**Drosophila melanogaster CG8331-RB – Receptor expression-enhancing protein**

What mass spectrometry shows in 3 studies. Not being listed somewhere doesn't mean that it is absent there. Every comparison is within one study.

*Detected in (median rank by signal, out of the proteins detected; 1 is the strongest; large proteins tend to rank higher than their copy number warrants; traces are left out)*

  S2R+ cells; #1300 of 4200 (1 study)
  testis; #2300 of 5700 (1 study)

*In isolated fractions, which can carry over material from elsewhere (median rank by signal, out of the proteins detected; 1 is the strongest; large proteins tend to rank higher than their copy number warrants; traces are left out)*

  L2-4 cells, membranes; #320 of 3900 (1 study)
  L2-4 cells, cytoplasm; #810 of 3300 (1 study)
  L2-4 cells, chromatin; #830 of 3400 (1 study)
  L2-4 cells, soluble nuclear extract; #880 of 3800 (1 study)